Homo sapiens Lethal(2) giant larvae protein homolog 1 (LLGL1) [Q15334] (entries 1 to 208 of 624)

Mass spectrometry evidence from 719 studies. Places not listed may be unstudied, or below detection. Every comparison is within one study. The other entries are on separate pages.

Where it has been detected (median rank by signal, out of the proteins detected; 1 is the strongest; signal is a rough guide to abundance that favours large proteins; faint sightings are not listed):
  frontal lobe  rank 310 of 3000 (1 study)
  CA1 region of hippocampus  rank 470 of 5300 (1 study)
  iPSC-derived neural cells  rank 600 of 8300 (1 study)
  pluripotent stem cell-derived neurons  rank 450 of 4100 (1 study)
  entorhinal cortex  rank 520 of 4800 (1 study)
  differentiated neural progenitor cells  rank 660 of 5900 (1 study)
  cortical organoids  rank 680 of 4900 (4 studies, 220 to 1200)
  ventricular zone  rank 500 of 2600 (1 study)
  hippocampus  rank 640 of 4200 (3 studies, 400 to 670)
  embryoid bodies  rank 890 of 7200 (1 study)
  perirhinal cortex  rank 740 of 4900 (1 study)
  brain  rank 730 of 4700 (5 studies, 500 to 1700)
  olfactory bulb  rank 600 of 3000 (2 studies, 490 to 710)
  iPSC-derived neuronal cells  rank 970 of 7600 (1 study)
  neural stem cell spheroids  rank 590 of 2600 (1 study)
  iPSC-derived astrocytes (Homo sapiens with JC polyomavirus)  rank 1000 of 7600 (1 study)
  brainstem  rank 760 of 4000 (1 study)
  embryonic stem cells  rank 1000 of 7100 (6 studies, 710 to 2600)
  white matter  rank 560 of 2000 (6 studies, 300 to 600)
  cerebral organoids  rank 960 of 5700 (8 studies, middle half 870 to 1100)
  iPSC-derived dopaminergic neurons  rank 1200 of 8800 (1 study)
  premotor cortex  rank 800 of 3700 (1 study)
  differentiated neurons  rank 750 of 3200 (1 study)
  lentoid bodies  rank 1200 of 8700 (1 study)
  neural stem cells  rank 1200 of 8400 (2 studies, 580 to 1900)
  substantia nigra  rank 930 of 4800 (3 studies, 480 to 1000)
  motor cortex  rank 760 of 3000 (1 study)
  CHME3 cells  rank 850 of 3800 (1 study)
  medulloblastoma tumor  rank 1300 of 8300 (1 study)
  medulloblastoma  rank 1300 of 7700 (2 studies)
  iPSC-derived cortical neurons  rank 1100 of 5500 (2 studies, 570 to 1600)
  LX-2 cells  rank 1200 of 7300 (2 studies, 160 to 2300)
  brain organoids (Homo sapiens with Oropouche virus)  rank 1100 of 5200 (1 study)
  glioblastoma tumor  rank 830 of 3100 (1 study)
  prefrontal cortex  rank 1400 of 8500 (1 study)
  stem cell-derived cerebral organoids  rank 1100 of 5600 (1 study)
  H9 embryonic stem cells  rank 1000 of 4600 (1 study)
  induced pluripotent stem cells  rank 1300 of 7300 (17 studies, middle half 1200 to 2100)
  hESC-derived organoids  rank 1300 of 7200 (1 study)
  telencephalic organoids  rank 1200 of 5900 (1 study)
  HK-2 cells (Homo sapiens with Severe acute respiratory syndrome coronavirus 2)  rank 1000 of 4300 (1 study)
  CHLA-266 cells  rank 840 of 2700 (1 study)
  GSC456 glioblastoma stem cells  rank 1300 of 7000 (1 study)
  brainstem organoids  rank 910 of 3000 (1 study)
  high-grade glioma  rank 1000 of 3500 (2 studies, 660 to 1400)
  QBI-293 cells  rank 1400 of 7000 (1 study)
  HEK293A cells  rank 1200 of 4400 (1 study)
  cerebellum  rank 1100 of 3700 (5 studies, 770 to 1500)
  ReN-derived astrocytes  rank 880 of 2300 (1 study)
  hippocampal graft (Homo sapiens with Mus musculus)  rank 1600 of 7600 (1 study)
  induced neurons  rank 1400 of 5900 (5 studies, 1200 to 2200)
  A-498 cells  rank 1600 of 7400 (1 study)
  iPSC-derived cardiac cells  rank 1500 of 6800 (1 study)
  LGG275 astrocytoma cells  rank 1400 of 5300 (1 study)
  cultured adipocytes  rank 1500 of 6000 (1 study)
  Purkinje cells  rank 1100 of 3400 (1 study)
  neural progenitor cells  rank 1600 of 6500 (4 studies, 990 to 1600)
  LS180 cells  rank 2000 of 11000 (1 study)
  cervical squamous cell carcinoma cells  rank 1600 of 6300 (1 study)
  SU-DIPGXIII cells  rank 1000 of 2600 (1 study)
  fibroblasts (Homo sapiens with Murine respirovirus)  rank 1700 of 7300 (1 study)
  HMC3 cells  rank 1800 of 8100 (2 studies, 1500 to 2200)
  NCI-H292 cells  rank 1600 of 6000 (1 study)
  glioblastoma cells  rank 1700 of 6400 (5 studies, 550 to 2100)
  cerebral cortex  rank 1600 of 5500 (5 studies, 600 to 1900)
  iPSC-derived podocytes  rank 1200 of 3400 (1 study)
  HFE145 cells  rank 1000 of 2400 (1 study)
  frontal cortex  rank 1300 of 3900 (4 studies, 750 to 2100)
  dentate gyrus  rank 1500 of 4900 (1 study)
  cortical plate  rank 1100 of 2600 (1 study)
  diffuse intrinsic pontine glioma cells  rank 1100 of 2600 (1 study)
  A549-ACE2 cells (Homo sapiens with Severe acute respiratory syndrome-related coronavirus)  rank 1600 of 5700 (1 study)
  U-87 MG cells  rank 1900 of 7400 (3 studies, 1800 to 2400)
  temporal cortex  rank 1500 of 4800 (2 studies, 1300 to 1700)
  iPSC-derived cardiomyocyte differentiation culture  rank 1400 of 4400 (1 study)
  C-28/I2 cells  rank 1400 of 3800 (1 study)
  iPSC-derived astrocytes  rank 1800 of 6800 (4 studies, 1100 to 2600)
  UM-UC-3 cells  rank 1600 of 5200 (1 study)
  parietal cortex  rank 1300 of 3700 (1 study)
  bladder cancer cell lines  rank 1500 of 4900 (1 study)
  hepatic progenitor cells  rank 1300 of 3400 (1 study)
  stem cell-derived cardiomyocyte aggregates  rank 1400 of 4000 (1 study)
  choroid plexus organoids  rank 1800 of 6300 (1 study)
  bronchial epithelial cells  rank 1700 of 5500 (1 study)
  hepatocyte-like cells  rank 1300 of 3300 (1 study)
  Caco-2 cells  rank 1700 of 5200 (5 studies, 1600 to 3300)
  temporal lobe  rank 1400 of 3800 (1 study)
  D283 Med cells  rank 2300 of 9600 (1 study)
  BT-549 cells  rank 2000 of 7000 (3 studies, 1900 to 3200)
  bronchial epithelial cells (Homo sapiens with Severe acute respiratory syndrome coronavirus 2)  rank 1700 of 5400 (1 study)
  amygdala  rank 980 of 1700 (1 study)
  midbrain organoids  rank 1600 of 4400 (2 studies, 1300 to 1800)
  glioma stem cells  rank 2000 of 7000 (3 studies, 2000 to 2400)
  Ishikawa cells  rank 2000 of 6800 (1 study)
  iPSC-derived myoblasts  rank 1800 of 5700 (1 study)
  iPS cells  rank 1600 of 4300 (3 studies, 1400 to 3600)
  U251 cells  rank 2000 of 6600 (2 studies, 1900 to 2000)
  NCI-H660 cells  rank 2400 of 9500 (1 study)
  KYSE-270 cells  rank 2200 of 8300 (1 study)
  HUVEC-CS cells  rank 1900 of 5900 (1 study)
  medulla oblongata  rank 1300 of 2900 (1 study)
  Flp-In T-REx 293 cells  rank 2200 of 8300 (1 study)
  sensorimotor cortex  rank 1400 of 3200 (1 study)
  iPSC-derived neurons  rank 2000 of 6800 (6 studies, 1000 to 3700)
  bronchial epithelial cells (Homo sapiens with Severe acute respiratory syndrome-related coronavirus)  rank 1800 of 5400 (1 study)
  middle temporal gyrus  rank 1400 of 3200 (1 study)
  SNU-423 cells  rank 2100 of 6600 (1 study)
  iPSC-derived cardiomyocytes  rank 2000 of 6100 (6 studies, 1500 to 3300)
  Caco-2 cells (Homo sapiens with Severe acute respiratory syndrome coronavirus 2)  rank 1800 of 4900 (3 studies, 1800 to 3200)
  occipital cortex  rank 1600 of 3800 (1 study)
  pericytes  rank 2100 of 6500 (1 study)
  Hep3B2.1-7 cells  rank 2100 of 6600 (1 study)
  aortic smooth muscle cells  rank 1900 of 5300 (1 study)
  TIG-3 cells  rank 2100 of 6700 (1 study)
  astrocytes (Homo sapiens with Severe acute respiratory syndrome coronavirus 2)  rank 2000 of 5600 (1 study)
  HEK293 cells  rank 2200 of 6800 (37 studies, middle half 1800 to 2700)
  PNT1A cells  rank 2000 of 5300 (1 study)
  cardiac microtissue  rank 1600 of 3300 (1 study)
  HT-1080 cells  rank 2600 of 8500 (2 studies, 2300 to 2800)
  astrocytes (Homo sapiens with Human immunodeficiency virus 1 with Severe acute respiratory syndrome coronavirus 2)  rank 2100 of 5600 (1 study)
  KURAMOCHI cells  rank 2000 of 5100 (1 study)
  mesangial cells  rank 2300 of 6800 (1 study)
  HaCaT cells  rank 2400 of 7100 (4 studies, 2000 to 3600)
  cortical neurons  rank 1300 of 2200 (1 study)
  AC16 cells  rank 2300 of 6500 (2 studies, 2100 to 2500)
  HEK293 Flp-In cells  rank 2600 of 8400 (1 study)
  skin fibroblasts  rank 1800 of 4100 (5 studies, 1700 to 2700)
  trophectoderm-like cells  rank 2700 of 8600 (1 study)
  neuroepithelial stem cells  rank 1600 of 3200 (1 study)
  pericytes (Homo sapiens with Human immunodeficiency virus 1 with Severe acute respiratory syndrome coronavirus 2)  rank 2300 of 6500 (1 study)
  kidney tubular epithelial cells  rank 2800 of 9200 (1 study)
  293T cells (Homo sapiens with Severe acute respiratory syndrome coronavirus 2)  rank 2500 of 7600 (1 study)
  double-positive cells  rank 2200 of 5800 (1 study)
  hTERT RPE-1 cells  rank 2600 of 7800 (2 studies, 2400 to 2700)
  293T cells  rank 2600 of 7600 (1 study)
  iPSC-derived midbrain dopaminergic neurons  rank 2400 of 6800 (2 studies, 2300 to 2600)
  limbal epithelial stem cells  rank 1900 of 4100 (1 study)
  articular chondrocytes  rank 2500 of 7200 (1 study)
  organotypic epidermis  rank 2400 of 6700 (1 study)
  podocytes  rank 1500 of 2700 (2 studies, 1300 to 1800)
  DU145 cells  rank 2400 of 6200 (2 studies, 1900 to 2800)
  pericytes (Homo sapiens with Severe acute respiratory syndrome coronavirus 2)  rank 2400 of 6500 (1 study)
  induced hepatocytes  rank 2300 of 5900 (1 study)
  astrocytes  rank 1900 of 4000 (3 studies, 1200 to 2400)
  1BR3-hTERT cells  rank 2600 of 7400 (1 study)
  AC16 cells (Homo sapiens with Severe acute respiratory syndrome coronavirus 2)  rank 2000 of 4400 (1 study)
  KCNR cells  rank 2900 of 8700 (1 study)
  cardiac organoids  rank 2200 of 5200 (2 studies, 1400 to 3100)
  U2OS cells  rank 2500 of 6400 (15 studies, middle half 2200 to 3000)
  dermal fibroblasts  rank 2300 of 5800 (6 studies, 2000 to 4300)
  DKFZ-BT66 cells  rank 2300 of 5700 (1 study)
  MD55A3 cells  rank 2700 of 7700 (1 study)
  BT-20 cells  rank 2800 of 8100 (1 study)
  iPSC-derived midbrain progenitor cells  rank 2500 of 6700 (1 study)
  lung  rank 3100 of 9800 (2 studies, 2800 to 3400)
  SCC13 cells  rank 2100 of 4400 (1 study)
  fibroblasts  rank 2600 of 6800 (5 studies, 1700 to 3500)
  HaCaT cells (Homo sapiens with Human alphaherpesvirus 1)  rank 2400 of 5800 (1 study)
  MAST109 cells  rank 2900 of 8700 (1 study)
  IGROV1 cells  rank 2300 of 5200 (1 study)
  ERα-CALUX cells  rank 2200 of 4700 (1 study)
  prostate cancer cells  rank 3100 of 9600 (1 study)
  T-REx-293 cells  rank 2600 of 7100 (2 studies, 2000 to 3300)
  RC-K8 cells  rank 2800 of 7800 (1 study)
  SaOS-2 cells  rank 2300 of 5400 (2 studies, 2200 to 2400)
  skeletal muscle myotubes  rank 1800 of 3300 (1 study)
  BJ-5ta cells  rank 2500 of 6400 (1 study)
  MO3.13 cells  rank 1800 of 3200 (1 study)
  HEK293T cells  rank 2400 of 5800 (33 studies, middle half 1900 to 3100)
  Mast97 cells  rank 3000 of 8700 (1 study)
  HAP1 cells  rank 2700 of 7100 (10 studies, middle half 2200 to 3000)
  trigeminal ganglion  rank 1500 of 2300 (1 study)
  KM12 cells  rank 2600 of 6700 (1 study)
  skeletal muscle  rank 2300 of 5100 (1 study)
  KARPAS-45 cells  rank 1900 of 3400 (1 study)
  HFF-1 cells  rank 2800 of 7200 (2 studies, 2300 to 3300)
  colorectal cancer organoids  rank 2600 of 6400 (1 study)
  foreskin fibroblasts  rank 2300 of 5100 (2 studies, 2000 to 2700)
  SK-MEL-28 cells  rank 3400 of 11000 (1 study)
  SH-SY5Y cells  rank 2900 of 7500 (12 studies, middle half 2200 to 3800)
  HPAC cells  rank 2600 of 6100 (1 study)
  epidermis of skin equivalent  rank 2000 of 3700 (1 study)
  HFFF2 cells  rank 2700 of 6700 (1 study)
  lung adenocarcinoma cells  rank 2800 of 7100 (2 studies, 1600 to 4000)
  N/TERT-1 keratinocytes  rank 2800 of 6900 (1 study)
  pluripotent stem cells  rank 2500 of 5600 (1 study)
  HFFF-TERT fibroblasts (Homo sapiens with human cytomegalovirus)  rank 2800 of 7300 (1 study)
  liver  rank 2500 of 5500 (2 studies, 340 to 4700)
  head and neck squamous cell carcinoma tumor  rank 3200 of 9200 (1 study)
  cultured breast cell line  rank 2800 of 6900 (1 study)
  HMEC-1 cells  rank 1900 of 3300 (1 study)
  1321N1 cells  rank 3500 of 11000 (1 study)
  teratoma  rank 2000 of 3400 (1 study)
  synovial membrane  rank 2800 of 7000 (1 study)
  esophagus  rank 2600 of 6000 (1 study)
  Huh7 cells (Homo sapiens with Severe acute respiratory syndrome coronavirus 2)  rank 2600 of 5900 (2 studies, 2100 to 3100)
  NIH:OVCAR-3 cells  rank 2400 of 4900 (1 study)
  T-ALL cells  rank 3000 of 7500 (1 study)
  stem cell-derived islets  rank 2300 of 4700 (1 study)
  proximal tubular epithelial cells  rank 2700 of 6400 (1 study)
  naive pluripotent stem cells  rank 2200 of 4300 (1 study)
  IMR-90 cells  rank 3000 of 7500 (1 study)
  HFFF-TERT fibroblasts (Homo sapiens with Human betaherpesvirus 5)  rank 2900 of 7000 (2 studies, 2800 to 3000)
  EGI-1 cells  rank 2600 of 5800 (1 study)
  A549-ACE2 cells (Homo sapiens with Severe acute respiratory syndrome coronavirus 2)  rank 2700 of 6000 (2 studies, 1800 to 3600)
  HCT116 cells  rank 2800 of 6300 (21 studies, middle half 2500 to 3200)
  ChiPS4 cells  rank 2200 of 3900 (1 study)
  RPTEC/TERT1 cells  rank 2200 of 4000 (1 study)